Title: ywtE 5-amino-6-(5-phospho-D-ribitylamino)uracil phosphatase YwtE, Bacillus subtilis

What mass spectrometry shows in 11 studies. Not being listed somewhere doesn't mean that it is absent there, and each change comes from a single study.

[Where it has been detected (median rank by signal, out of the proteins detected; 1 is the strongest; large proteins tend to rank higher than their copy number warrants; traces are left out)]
- spores and germinating cells | rank 420 of 1500 (1 study)
- cultured cells | rank 510 of 1600 (7 studies, 200 to 670)
- pellicle biofilm | rank 670 of 2500 (1 study)
- spores | rank 540 of 1500 (2 studies, 520 to 570)

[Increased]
- 3% ethanol (60 min) vs untreated — Bacillus subtilis PY79 wild-type cells — 1.9-fold (n=3)
- 3% ethanol (60 min) vs untreated, in stressosome deletion strain — Bacillus subtilis PY79 cells with clean deletion of rsbRA-rsbS and all other stressosome components — 2-fold (n=3)
- 3% ethanol (60 min) vs untreated, in rsbRA/rsbS stop-codon strain — Bacillus subtilis PY79 cells with stop codons in rsbRA and rsbS and deletion of other stressosome components — 2-fold (n=3)